# PP_3779 (Transcriptional regulator, LysR family) in Pseudomonas putida

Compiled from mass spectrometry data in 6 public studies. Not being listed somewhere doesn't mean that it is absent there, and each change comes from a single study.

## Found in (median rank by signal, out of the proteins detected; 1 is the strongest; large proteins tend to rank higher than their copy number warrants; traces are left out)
  cultured cells: rank 1000 of 2100 (6 studies, 680 to 1800)

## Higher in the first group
  0.5 uM PQQ vs DMSO, start-phase culture, in Pseudomonas putida KT2440 cells: 1.8× (n=4)
  50 uM PQQ vs DMSO, start-phase culture, in Pseudomonas putida KT2440 cells: 1.7× (n=4)

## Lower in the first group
  evolved strain LSM1 vs parental strain JE3692, both in glucose minimal medium, in cells of engineered Pseudomonas putida KT2440 strains: 4.7× (n=4)
  24 h vs 8 h in deepwell plates, in Pseudomonas putida KT2440 engineered strain 2595: quantified only in deepwell 8 h (n=3)
  48 h vs 8 h in deepwell plates, in Pseudomonas putida KT2440 engineered strain 2595: quantified only in deepwell 8 h (n=3)
  24 h vs 8 h in tubes, in Pseudomonas putida KT2440 engineered strain 2595: quantified only in tube 8 h (n=3)
  48 h vs 8 h in tubes, in Pseudomonas putida KT2440 engineered strain 2595: quantified only in tube 8 h (n=3)
  acetate vs glucose as sole carbon source, in rhamnolipid-producing Pseudomonas putida JAG1 (KT2440 derivative) cells grown in M9 mineral medium: 4.8× (n=5)